**Bordetella pertussis ubiG, Ubiquinone biosynthesis O-methyltransferase**

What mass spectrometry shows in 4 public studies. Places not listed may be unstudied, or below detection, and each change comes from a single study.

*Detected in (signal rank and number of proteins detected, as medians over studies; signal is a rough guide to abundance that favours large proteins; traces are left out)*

cultured cells [#870 of 1500 (3 studies, 810 to 1100)]

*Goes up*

iron-depleted vs iron-replete medium, wild type, in Bordetella pertussis Tohama I cultured in Steiner-Scholte medium: quantified only in WT iron-depleted (n=4)
iron-depleted vs iron-replete medium, hfq mutant, in Bordetella pertussis Tohama I cultured in Steiner-Scholte medium: quantified only in hfq mutant iron-depleted (n=4)